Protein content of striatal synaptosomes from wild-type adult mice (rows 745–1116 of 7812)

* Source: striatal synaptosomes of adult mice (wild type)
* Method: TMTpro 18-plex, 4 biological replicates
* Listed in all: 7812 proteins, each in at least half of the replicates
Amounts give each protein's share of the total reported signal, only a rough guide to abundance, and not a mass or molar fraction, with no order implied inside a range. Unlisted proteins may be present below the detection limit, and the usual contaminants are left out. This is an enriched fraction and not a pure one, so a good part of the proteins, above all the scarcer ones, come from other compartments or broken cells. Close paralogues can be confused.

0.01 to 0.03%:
* Aars1 Alanine--tRNA ligase, cytoplasmic [Q8BGQ7]
* Abi1 Abl interactor 1 [Q8CBW3]
* Abi2 Abl interactor 2 [P62484]
* Acaa1a 3-ketoacyl-CoA thiolase A, peroxisomal [Q921H8]
* Acaa2 3-ketoacyl-CoA thiolase, mitochondrial [Q8BWT1]
* Acot13 Acyl-coenzyme A thioesterase 13 [Q9CQR4]
* Adam23 Disintegrin and metalloproteinase domain-containing protein 23 [Q9R1V7]
* Adcy2 Adenylate cyclase type 2 [Q80TL1]
* Adcy4 Adenylate cyclase type 4 [Q91WF3]
* Adcy9 Adenylate cyclase type 9 [P51830]
* Adh5 Alcohol dehydrogenase class-3 [P28474]
* Ahsa1 Activator of 90 kDa heat shock protein ATPase homolog 1 [Q8BK64]
* Aifm1 Apoptosis-inducing factor 1, mitochondrial [Q9Z0X1]
* Akap5 A-kinase anchor protein 5 [D3YVF0]
* Akr1a1 Aldo-keto reductase family 1 member A1 [Q9JII6]
* Aldh1a2 Retinal dehydrogenase 2 [Q62148]
* Aldh1a3 Retinaldehyde dehydrogenase 3 [Q9JHW9]
* Ank1 Ankyrin-1 [Q02357]
* Ankrd61 Ankyrin repeat domain-containing protein 61 [Q9CQM6]
* Anxa7 Annexin A7 [Q07076]
* Ap3b2 AP-3 complex subunit beta-2 [Q9JME5]
* Apc2 Adenomatous polyposis coli protein 2 [Q9Z1K7]
* Apoo MICOS complex subunit Mic26 [Q9DCZ4]
* Arfgap1 ADP-ribosylation factor GTPase-activating protein 1 [V9GXM1]
* Arhgap1 Uncharacterized protein [Q8BQW4]
* Arhgef11 Rho guanine nucleotide exchange factor (GEF) 11 [Q68FM7]
* Ass1 Argininosuccinate synthase [P16460]
* Atl1 Atlastin-1 [Q8BH66]
* Atp1b3 Sodium/potassium-transporting ATPase subunit beta-3 [P97370]
* Atp2a3 Sarcoplasmic/endoplasmic reticulum calcium ATPase 3 [Q64518]
* Atp5mk ATP synthase F(0) complex subunit k, mitochondrial [Q78IK2]
* Atp6v1g2 V-type proton ATPase subunit G 2 [Q9WTT4]
* Atp8a1 Phospholipid-transporting ATPase IA [P70704]
* Avl9 Late secretory pathway protein AVL9 homolog [Q80U56]
* Bcan Brevican core protein [Q61361]
* Bcas1 Breast carcinoma-amplified sequence 1 homolog [Q80YN3]
* Blmh Bleomycin hydrolase [Q8R016]
* Bphl Serine hydrolase BPHL [Q8R164]
* Bsg Basigin [P18572]
* Bsn Protein bassoon [O88737]
* Cab39l Calcium-binding protein 39-like [Q9DB16]
* Cacna2d1 Voltage-dependent calcium channel subunit alpha-2/delta-1 [O08532]
* Cacna2d2 Voltage-dependent calcium channel subunit alpha-2/delta-2 [Q6PHS9]
* Cacnb1 Calcium channel voltage-dependent subunit beta 1 [I2FKE4]
* Cadm1 Cell adhesion molecule 1 [Q8R5M8]
* Cadps2 Calcium-dependent secretion activator 2 [Q8BYR5]
* Camk1 Calcium/calmodulin-dependent protein kinase type 1 [Q91YS8]
* Camk1d Protein kinase domain-containing protein [Q3TDM2]
* Camk4 Calcium/calmodulin-dependent protein kinase type IV [P08414]
* Capza1 F-actin-capping protein subunit alpha [Q3UJV2]
* Cbr1 Carbonyl reductase [NADPH] 1 [P48758]
* Cbr1 [Cbr1_E161D]
* Cd82 CD82 antigen [P40237]
* Cd9 CD9 antigen [P40240]
* Cdh13 Cadherin-13 [Q9WTR5]
* Cdk5 Cyclin-dependent kinase 5 [P49615]
* Chchd3 MICOS complex subunit Mic19 [Q9CRB9]
* Chchd6 MICOS complex subunit Mic25 [Q91VN4]
* Ckap5 Cytoskeleton-associated protein 5 [A2AGT5]
* Clasp1 CLIP-associating protein 1 [A0A087WQ95]
* Clasp2 Clasp2 protein [B9EJA4]
* Cltb Clathrin light chain B [Q6IRU5]
* Clybl Citramalyl-CoA lyase, mitochondrial [Q8R4N0]
* Cmpk1 UMP-CMP kinase [Q9DBP5]
* Cndp2 Cytosolic non-specific dipeptidase [Q9D1A2]
* Cnr1 Cannabinoid receptor 1 [P47746]
* Cops4 COP9 signalosome complex subunit 4 [O88544]
* Cops6 COP9 signalosome complex subunit 6 [O88545]
* Coro2b Coronin-2B [Q8BH44]
* Cotl1 Coactosin-like protein [Q9CQI6]
* Cox7a2 Cytochrome c oxidase subunit 7A2, mitochondrial [P48771]
* Crip2 Cysteine-rich protein 2 [Q9DCT8]
* Csde1 Cold shock domain-containing protein E1 [Q91W50]
* Cse1l Exportin-2 [Q9ERK4]
* Csnk2a1 Casein kinase II subunit alpha [Q60737]
* Csnk2a2 Casein kinase II subunit alpha' [O54833]
* Ctbp1 C-terminal-binding protein 1 [O88712]
* Ctbp2 C-terminal-binding protein 2 [P56546]
* Ctnna1 Catenin alpha-1 [P26231]
* Ctnnd1 Catenin delta-1 [P30999]
* Ctnnd2 Catenin delta-2 [O35927]
* Cyb5b Cytochrome b5 type B [Q9CQX2]
* Cyb5r1 NADH-cytochrome b5 reductase 1 [Q9DB73]
* Cyth2 Cytohesin-2 [P63034]
* Cyth3 Cytohesin-3 [O08967]
* CYTOHESIN-1 Cytohesin-1 [Q9ESS4]
* Dbi Acyl-CoA-binding protein [P31786]
* Dbn1 Drebrin [Q9QXS6]
* Decr1 2,4-dienoyl-CoA reductase [(3E)-enoyl-CoA-producing], mitochondrial [Q9CQ62]
* Diras1 GTP-binding protein Di-Ras1 [Q91Z61]
* Dlg2 Disks large homolog 2 [Q91XM9]
* Dlgap3 Disks large-associated protein 3 [Q6PFD5]
* Dmtn Dematin [Q9WV69]
* Dmxl2 DmX-like protein 2 [Q8BPN8]
* Dnaja1 DnaJ homolog subfamily A member 1 [P63037]
* Dnaja2 DnaJ homolog subfamily A member 2 [Q9QYJ0]
* Dusp22 Dual specificity protein phosphatase 22 [Q99N11]
* Dync1li1 Cytoplasmic dynein 1 light intermediate chain 1 [Q8R1Q8]
* Eci1 Enoyl-CoA delta isomerase 1, mitochondrial [P42125]
* Eef1b Elongation factor 1-beta [O70251]
* Eef1d Elongation factor 1-delta [P57776]
* Eef2 Elongation factor 2 [P58252]
* Ehd4 EH domain-containing protein 4 [Q9EQP2]
* Eif4h Eukaryotic translation initiation factor 4H [Q9WUK2]
* Endod1 Endonuclease domain-containing 1 protein [Q8C522]
* Enoph1 Enolase-phosphatase E1 [Q8BGB7]
* Eprs1 Bifunctional glutamate/proline--tRNA ligase [Q8CGC7]
* Erc1 ELKS/Rab6-interacting/CAST family member 1 [Q99MI1]
* Erlin2 Erlin-2 [Q8BFZ9]
* Ermn Ermin [Q5EBJ4]
* Erp29 Endoplasmic reticulum resident protein 29 [P57759]
* Etfdh Electron transfer flavoprotein-ubiquinone oxidoreductase, mitochondrial [Q921G7]
* Evpl Envoplakin [Q9D952]
* Fabp3 Fatty acid-binding protein, heart [P11404]
* Fam162a Protein FAM162A [Q9D6U8]
* Fam177a1 Protein FAM177A1 [Q8BR63]
* Fbxo2 F-box only protein 2 [Q80UW2]
* Fech Ferrochelatase [Q3UC49]
* Fgf12 Fibroblast growth factor 12 [P61329]
* Fgf14 Fibroblast growth factor [O89096]
* Fis1 Mitochondrial fission 1 protein [Q9CQ92]
* Flot2 Flotillin-2 [Q60634]
* Gabarapl2 Gamma-aminobutyric acid receptor-associated protein-like 2 [P60521]
* Gabra1 Gamma-aminobutyric acid receptor subunit alpha-1 [P62812]
* Gad1 Glutamate decarboxylase 1 [P48318]
* Gad2 Glutamate decarboxylase 2 [P48320]
* Gdap1l1 Ganglioside-induced differentiation-associated protein 1-like 1 [Q8VE33]
* Gfap Glial fibrillary acidic protein [P03995]
* Gfm1 Elongation factor G, mitochondrial [Q8K0D5]
* Gja1 Gap junction alpha-1 protein [P23242]
* Gltp Glycolipid transfer protein [Q9JL62]
* Gm5414 Predicted gene 5414 [Q6IFZ8]
* Gna13 Guanine nucleotide-binding protein subunit alpha-13 [P27601]
* Gng12 Guanine nucleotide-binding protein G(I)/G(S)/G(O) subunit gamma-12 [Q9DAS9]
* Gpr158 Metabotropic glycine receptor [Q8C419]
* Gria1 Glutamate receptor 1 [P23818]
* Gria3 Glutamate receptor 3 [Q9Z2W9]
* Gria4 Glutamate receptor 4 [Q9Z2W8]
* Grin1 Glutamate receptor ionotropic, NMDA 1 [A2AI21]
* Grin2b Glutamate receptor ionotropic, NMDA 2B [Q01097]
* Gsta4 Glutathione S-transferase A4 [P24472]
* Gucy1b1 Guanylate cyclase soluble subunit beta-1 [O54865]
* H3-3a Histone H3.3 [P84244]
* Hacd3 Very-long-chain (3R)-3-hydroxyacyl-CoA dehydratase 3 [Q8K2C9]
* Hadh Hydroxyacyl-coenzyme A dehydrogenase, mitochondrial [Q61425]
* Hadhb Trifunctional enzyme subunit beta, mitochondrial [Q99JY0]
* Hagh Hydroxyacylglutathione hydrolase, mitochondrial [Q99KB8]
* Hexb Beta-hexosaminidase subunit beta [P20060]
* Hk3 Hexokinase-3 [Q3TRM8]
* Hmox2 Heme oxygenase 2 [O70252]
* Hnrnpk Heterogeneous nuclear ribonucleoprotein K [P61979]
* Hsd17b12 Very-long-chain 3-oxoacyl-CoA reductase [O70503]
* INPP5B Phosphoinositide 5-phosphatase [A0A2X0SG17]
* Iqsec2 IQ motif and SEC7 domain-containing protein 2 [E9QAD8]
* Itgb8 Integrin beta-8 [Q0VBD0]
* Itpa Inosine triphosphate pyrophosphatase [Q9D892]
* Itpr1 Inositol 1,4,5-trisphosphate-gated calcium channel ITPR1 [P11881]
* Itpr2 Inositol 1,4,5-trisphosphate-gated calcium channel ITPR2 [Q9Z329]
* Itpr3 Inositol 1,4,5-trisphosphate-gated calcium channel ITPR3 [P70227]
* Ivd Isovaleryl-CoA dehydrogenase, mitochondrial [Q9JHI5]
* Kcnab2 Voltage-gated potassium channel subunit beta-2 [P62482]
* Kif21a Kinesin-like protein KIF21A [Q9QXL2]
* Kif5c Kinesin heavy chain isoform 5C [P28738]
* Klc1 Kinesin light chain [Q5UE59]
* Klhl41 Kelch-like protein 41 [A2AUC9]
* Kpnb1 Importin subunit beta-1 [P70168]
* Lactb Serine beta-lactamase-like protein LACTB, mitochondrial [Q9EP89]
* Lcmt2 tRNA wybutosine-synthesizing protein 4 [Q8BYR1]
* Lgalsl Galectin-related protein [Q8VED9]
* Lin7a Protein lin-7 homolog A [Q8JZS0]
* Lin7b Protein lin-7 homolog B [O88951]
* Lin7c Protein lin-7 homolog C [O88952]
* Lrrc59 Leucine-rich repeat-containing protein 59 [Q922Q8]
* Lrrc7 Leucine-rich repeat-containing protein 7 [Q80TE7]
* Ly6h Lymphocyte antigen 6H [Q9WUC3]
* Madd MAP kinase-activating death domain protein [Q80U28]
* Maob Amine oxidase [flavin-containing] B [Q8BW75]
* Map2k2 Dual specificity mitogen-activated protein kinase kinase 2 [Q63932]
* Map4 Microtubule-associated protein 4 [P27546]
* Mapk10 Mitogen-activated protein kinase [E9QN59]
* Mapk8 Mitogen-activated protein kinase 8 [Q91Y86]
* Mapk9 Mitogen-activated protein kinase 9 [Q9WTU6]
* Mapre1 Microtubule-associated protein RP/EB family member 1 [Q61166]
* Me3 NADP-dependent malic enzyme, mitochondrial [Q8BMF3]
* Mff Mitochondrial fission factor [A0A1S6GWG0]
* Mical3 [F-actin]-monooxygenase MICAL3 [Q8CJ19]
* mKIAA0743 MKIAA0743 protein [Q6ZQ56]
* Mlc1 Membrane protein MLC1 [Q8VHK5]
* Mpc1 Mitochondrial pyruvate carrier 1 [P63030]
* Mpi Mannose-6-phosphate isomerase [Q924M7]
* Msn Moesin [P26041]
* mt-Nd2 NADH-ubiquinone oxidoreductase chain 2 [P03893]
* Mtnd1 NADH-ubiquinone oxidoreductase chain 1 [P03888]
* Myh11 MKIAA0866 protein [Q69ZX3]
* Myh14 Myosin-14 [Q6URW6]
* Myh9 Myosin-9 [Q8VDD5]
* Myl12b Myosin regulatory light chain 12B [Q3THE2]
* Myl9 Myosin regulatory light polypeptide 9 [Q9CQ19]
* Myo1d Unconventional myosin-Id [Q5SYD0]
* Myo6 Unconventional myosin-6 [E9PVU0]
* Nap1l1 Nucleosome assembly protein 1-like 1 [P28656]
* Naxe NAD(P)H-hydrate epimerase [Q8K4Z3]
* Nckipsd NCK-interacting protein with SH3 domain [Q9ESJ4]
* Ncs1 Neuronal calcium sensor 1 [Q8BNY6]
* Ndrg1 Protein NDRG1 [Q62433]
* Ndrg3 Protein NDRG3 [Q9QYF9]
* Ndrg4 Protein NDRG4 [Q8BTG7]
* Ndufa11 NADH dehydrogenase [ubiquinone] 1 alpha subcomplex subunit 11 [Q9D8B4]
* Ndufa3 NADH dehydrogenase [ubiquinone] 1 alpha subcomplex subunit 3 [Q9CQ91]
* Ndufb1 NADH dehydrogenase [ubiquinone] 1 beta subcomplex subunit 1 [P0DN34]
* Ndufb7 NADH dehydrogenase [ubiquinone] 1 beta subcomplex subunit 7 [Q9CR61]
* Ndufb8 NADH dehydrogenase [ubiquinone] 1 beta subcomplex subunit 8, mitochondrial [Q9D6J5]
* Ndufb9 NADH dehydrogenase [ubiquinone] 1 beta subcomplex subunit 9 [Q9CQJ8]
* Ndufc2 NADH dehydrogenase [ubiquinone] 1 subunit C2 [Q9CQ54]
* Ndufs6 NADH dehydrogenase [ubiquinone] iron-sulfur protein 6, mitochondrial [P52503]
* Necap2 Adaptin ear-binding coat-associated protein 2 [Q9D1J1]
* Nefm [Nefm_V686A]
* Nf1 Neurofibromin [Q04690]
* Ngef Ephexin-1 [Q8CHT1]
* Nlgn2 Neuroligin-2 [Q69ZK9]
* Nlgn3 Neuroligin-3 [Q8BYM5]
* Nlgn4 Neural cell adhesion protein neuroligin 4 [A0A6B7E2T0]
* Nrxn3 Neurexin-3 [Q6P9K9]
* Ogt UDP-N-acetylglucosamine--peptide N-acetylglucosaminyltransferase 110 kDa subunit [Q8CGY8]
* Olfm1 Noelin [O88998]
* Oxr1 Oxidation resistance protein 1 [Q4KMM3]
* Pafah1b1 Platelet-activating factor acetylhydrolase IB subunit beta [P63005]
* Pafah1b2 Platelet-activating factor acetylhydrolase IB subunit alpha2 [Q61206]
* Pals2 Protein PALS2 [Q9JLB0]
* Pcbp3 Poly(rC)-binding protein 3 [P57722]
* Pcdh1 Protocadherin 1 [F7BJK1]
* Pclo Protein piccolo [Q9QYX7]
* Pdcd6ip Programmed cell death 6-interacting protein [Q9WU78]
* Pde1a Dual specificity calcium/calmodulin-dependent 3',5'-cyclic nucleotide phosphodiesterase 1A [Q61481]
* Pdia6 Uncharacterized protein [Q3TJL8]
* Pdxk Pyridoxal kinase [Q8K183]
* Pgd 6-phosphogluconate dehydrogenase, decarboxylating [Q9DCD0]
* Pgm1 Phosphoglucomutase-1 [Q9D0F9]
* Pgrmc2 Membrane-associated progesterone receptor component 2 [Q80UU9]
* Phf24 PHD finger protein 24 [Q80TL4]
* Pin1 Peptidyl-prolyl cis-trans isomerase NIMA-interacting 1 [Q9QUR7]
* Pip4k2a Phosphatidylinositol 5-phosphate 4-kinase type-2 alpha [O70172]
* Pip4k2b Phosphatidylinositol 5-phosphate 4-kinase type-2 beta [Q80XI4]
* Pip5k1c Phosphatidylinositol 4-phosphate 5-kinase type-1 gamma [O70161]
* Pitpna Phosphatidylinositol transfer protein alpha isoform [P53810]
* Plpp3 Phospholipid phosphatase 3 [Q99JY8]
* Pls1 Plastin-1 [Q3V0K9]
* Pls3 Plastin-3 [B1AX58]
* Pmpcb Mitochondrial-processing peptidase subunit beta [Q9CXT8]
* Por NADPH--cytochrome P450 reductase [P37040]
* Ppa1 Inorganic pyrophosphatase [Q9D819]
* Ppib Peptidyl-prolyl cis-trans isomerase B [P24369]
* Ppid Peptidyl-prolyl cis-trans isomerase D [Q9CR16]
* Ppif Peptidyl-prolyl cis-trans isomerase F, mitochondrial [Q99KR7]
* Ppih Peptidyl-prolyl cis-trans isomerase H [Q9D868]
* Ppme1 Protein phosphatase methylesterase 1 [Q8BVQ5]
* Ppp1ca Serine/threonine-protein phosphatase PP1-alpha catalytic subunit [P62137]
* Ppp1cb Serine/threonine-protein phosphatase PP1-beta catalytic subunit [P62141]
* Ppp1cc Serine/threonine-protein phosphatase PP1-gamma catalytic subunit [P63087]
* Ppp1r1b Protein phosphatase 1 regulatory subunit 1B [Q60829]
* Ppp1r9a Protein phosphatase 1, regulatory subunit 9A [H3BJD6]
* Ppp1r9b Neurabin-2 [Q6R891]
* Ppp2cb Serine/threonine-protein phosphatase 2A catalytic subunit beta isoform [P62715]
* Ppp2r2a Serine/threonine-protein phosphatase 2A 55 kDa regulatory subunit B alpha isoform [Q6P1F6]
* Ppp2r2d Serine/threonine-protein phosphatase 2A 55 kDa regulatory subunit B delta isoform [Q925E7]
* Ppp2r5e Serine/threonine-protein phosphatase 2A 56 kDa regulatory subunit epsilon isoform [Q61151]
* Prkce Protein kinase C epsilon type [P16054]
* Prkch Protein kinase C eta type [P23298]
* Prkcsh Glucosidase 2 subunit beta [O08795]
* Prnp Major prion protein [P04925]
* Prps2 Ribose-phosphate pyrophosphokinase 2 [Q9CS42]
* Prxl2a Peroxiredoxin-like 2A [Q9CYH2]
* Psma1 Proteasome subunit alpha type-1 [Q9R1P4]
* Psma4 Proteasome subunit alpha type-4 [Q9R1P0]
* Psma6 Proteasome subunit alpha type-6 [Q9QUM9]
* Psmb2 Proteasome subunit beta type-2 [Q9R1P3]
* Psmb3 Proteasome subunit beta type-3 [Q9R1P1]
* Psmc2 26S proteasome regulatory subunit 7 [P46471]
* Psmd2 26S proteasome non-ATPase regulatory subunit 2 [Q8VDM4]
* Ptpa Serine/threonine-protein phosphatase 2A activator [P58389]
* Rab18 Ras-related protein Rab-18 [P35293]
* Rab35 Ras-related protein Rab-35 [Q6PHN9]
* Ralb Ras-related protein Ral-B [Q9JIW9]
* Ran GTP-binding nuclear protein Ran [P62827]
* Rap2a Ras-related protein Rap-2a [Q80ZJ1]
* Rap2b Ras-related protein Rap-2b [P61226]
* Rap2c Ras-related protein Rap-2c [Q8BU31]
* Rasgrp2 RAS guanyl-releasing protein 2 [Q9QUG9]
* Rgs6 Regulator of G-protein signaling 6 [Q9Z2H2]
* Rgs7 Regulator of G-protein-signaling 7 [A0A0A6YW36]
* Rhog Rho-related GTP-binding protein RhoG [P84096]
* Rhot1 Mitochondrial Rho GTPase 1 [Q8BG51]
* Rnf214 RING finger protein 214 [Q8BFU3]
* Rock2 Rho-associated protein kinase 2 [P70336]
* Rogdi Protein rogdi homolog [Q3TDK6]
* Rpl10a Large ribosomal subunit protein uL1 [P53026]
* Rpl11 Large ribosomal subunit protein uL5 [Q9CXW4]
* Rpl4 Large ribosomal subunit protein uL4 [Q9D8E6]
* Rpl6 Large ribosomal subunit protein eL6 [P47911]
* Rplp0 Large ribosomal subunit protein uL10 [P14869]
* Rpn1 Dolichyl-diphosphooligosaccharide--protein glycosyltransferase subunit 1 [Q91YQ5]
* Rpn2 Dolichyl-diphosphooligosaccharide--protein glycosyltransferase subunit 2 [A2ACG7]
* Rps4x Small ribosomal subunit protein eS4 [P62702]
* Sacm1l Phosphatidylinositol-3-phosphatase SAC1 [Q9EP69]
* Samm50 Sorting and assembly machinery component 50 homolog [Q8BGH2]
* Sars Seryl-tRNA synthetase [Q8C483]
* Scamp1 Secretory carrier-associated membrane protein 1 [Q8K021]
* Scamp5 Secretory carrier-associated membrane protein 5 [Q9JKD3]
* Sccpdh Saccharopine dehydrogenase-like oxidoreductase [Q8R127]
* Scn1a Sodium channel protein type 1 subunit alpha [A2APX8]
* Scn2a Sodium channel protein type 2 subunit alpha [B1AWN6]
* Scn2b Sodium channel regulatory subunit beta-2 [Q56A07]
* Scn3a Sodium channel protein type 3 subunit alpha [A2ASI5]
* Scn9a Sodium channel protein type 9 subunit alpha [Q62205]
* Sec22b Vesicle-trafficking protein SEC22b [O08547]
* Septin1 Septin-1 [P42209]
* Septin9 Septin-9 [Q80UG5]
* Sfxn1 Sideroflexin-1 [Q99JR1]
* Sgip1 SH3-containing GRB2-like protein 3-interacting protein 1 [Q8VD37]
* Sh3bgrl3 SH3 domain-binding glutamic acid-rich-like protein 3 [Q91VW3]
* Sh3glb1 Endophilin-B1 [Q9JK48]
* Sh3glb2 Endophilin-B2 [Q8R3V5]
* Skp1 S-phase kinase-associated protein 1 [Q9WTX5]
* Slc12a2 Solute carrier family 12 member 2 [E9QM38]
* Slc12a4 Solute carrier family 12 member 4 [Q9JIS8]
* Slc17a6 Vesicular glutamate transporter 2 [Q8BLE7]
* Slc1a4 Neutral amino acid transporter A [O35874]
* Slc24a2 Sodium/potassium/calcium exchanger 2 [Q8BUN9]
* Slc25a25 Mitochondrial adenyl nucleotide antiporter SLC25A25 [A2ASZ8]
* Slc2a1 Solute carrier family 2, facilitated glucose transporter member 1 [P17809]
* Slc32a1 Vesicular inhibitory amino acid transporter [O35633]
* Slc4a10 Sodium-driven chloride bicarbonate exchanger [Q5DTL9]
* Slc6a1 Sodium- and chloride-dependent GABA transporter 1 [P31648]
* Slc6a2 Sodium-dependent noradrenaline transporter [O55192]
* Slc6a6 Sodium- and chloride-dependent taurine transporter [O35316]
* Slc6a8 Sodium- and chloride-dependent creatine transporter 1 [Q8VBW1]
* Slc8a1 J domain-containing protein [Q8BXB3]
* Snap23 Synaptosomal-associated protein 23 [O09044]
* Snx12 Sorting nexin-12 [O70493]
* Snx3 Sorting nexin-3 [O70492]
* Sod1 Superoxide dismutase [Cu-Zn] [P08228]
* Srcin1 SRC kinase-signaling inhibitor 1 [A0A571BG39]
* St13 Hsc70-interacting protein [Q99L47]
* Stmn2 Stathmin-2 [P55821]
* Synpo Synaptopodin [Q8CC35]
* Tag-143 customer FKBP
* Taldo1 Transaldolase [Q93092]
* Tecr Very-long-chain enoyl-CoA reductase [Q9CY27]
* Th Tyrosine 3-monooxygenase [P24529]
* Them4 Acyl-coenzyme A thioesterase THEM4 [Q3UUI3]
* Tln2 Talin-2 [A0A1L1SQ51]
* Tmx3 Protein disulfide-isomerase TMX3 [Q8BXZ1]
* Tom1l2 TOM1-like protein 2 [Q5SRX1]
* Tppp2 Tubulin polymerization-promoting protein family member 2 [Q0P5Y3]
* Tpt1 Translationally-controlled tumor protein [P63028]
* Trim2 Tripartite motif-containing protein 2 [Q9ESN6]
* Tspan7 Tetraspanin-7 [Q62283]
* Ttc7b Tetratricopeptide repeat protein 7B [E9Q6P5]
* Ttc9b Tetratricopeptide repeat protein 9B [Q9D6E4]
* Txn2 Thioredoxin, mitochondrial [P97493]
* Uaca Uveal autoantigen with coiled-coil domains and ankyrin repeats [Q8CGB3]
* Ube2l3 Ubiquitin-conjugating enzyme E2 L3 [P68037]
* Ubqln2 Ubiquilin-2 [Q9QZM0]
* Uso1 General vesicular transport factor p115 [Q9Z1Z0]
* Usp5 Ubiquitin carboxyl-terminal hydrolase 5 [P56399]
* Vat1 Synaptic vesicle membrane protein VAT-1 homolog [Q62465]
* Vcan Versican core protein [E9QMK2]
* Vps51 Vacuolar protein sorting-associated protein 51 homolog [Q3UVL4]
* Wasf1 Actin-binding protein WASF1 [Q8R5H6]
* Wdr47 WD repeat-containing protein 47 [Q8CGF6]
* Wdr7 WD repeat-containing protein 7 [Q920I9]
* Ykt6 Synaptobrevin homolog YKT6 [Q9CQW1]